Caenorhabditis elegans eif-3.E (Eukaryotic translation initiation factor 3 subunit E) [O61820]

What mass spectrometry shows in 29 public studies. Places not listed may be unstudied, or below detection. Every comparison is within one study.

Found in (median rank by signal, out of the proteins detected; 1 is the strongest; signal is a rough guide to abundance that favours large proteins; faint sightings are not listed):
- young adult [no. 390 of 5200 (2 studies, 190 to 580)]
- embryo [no. 350 of 1900 (1 study)]
- larva [no. 470 of 3300 (1 study)]
- whole animal [no. 600 of 4300 (5 studies, 92 to 1400)]
- gonad [no. 480 of 2500 (1 study)]
- L4 larva [no. 630 of 3800 (2 studies, 610 to 650)]
- whole body [no. 790 of 5100 (8 studies, middle half 620 to 1000)]
- whole organism [no. 840 of 4500 (5 studies, 610 to 1500)]
- gravid adult [no. 820 of 3400 (1 study)]
- dauer larva [no. 830 of 3100 (1 study)]
- whole worm [no. 610 of 1400 (1 study)]
- adult worm [no. 770 of 2100 (1 study)]
- intestine [no. 800 of 2100 (1 study)]

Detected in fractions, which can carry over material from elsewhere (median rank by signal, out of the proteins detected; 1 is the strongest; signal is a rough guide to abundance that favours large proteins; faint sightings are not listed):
- L4 larva, mitochondria [no. 300 of 5900 (1 study)]
- whole animal, insoluble fraction [no. 580 of 3900 (1 study)]
- whole-animal lysate, insoluble fraction [no. 570 of 2700 (1 study)]

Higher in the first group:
- whole daf-2(e1370) mutant Caenorhabditis elegans larvae; L3 larvae (exiting dauer) vs dauer larvae: 2.5x (n=3)

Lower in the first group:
- soluble fraction of lysate from non-synchronized hsp-17 deletion Caenorhabditis elegans heated at 37 °C; added Sip1 vs no added chaperone: 1.9x (n=4)
- whole adult C. elegans worms; day 5 vs day 1 of adulthood, wild type: 1.8x (n=4)
- whole adult C. elegans worms; daf-2(e1370) vs wild type, both at day 15 of adulthood: 2.4x (n=4)

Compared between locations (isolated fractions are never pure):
- Caenorhabditis elegans; gonad vs intestine, single-worm tissue: 1.9x higher (n=6)
- Caenorhabditis elegans; gonad vs intestine, tissue pooled from five worms: 1.6x higher (n=4)
- Caenorhabditis elegans; gonad vs intestine: 2.5x higher (n=3)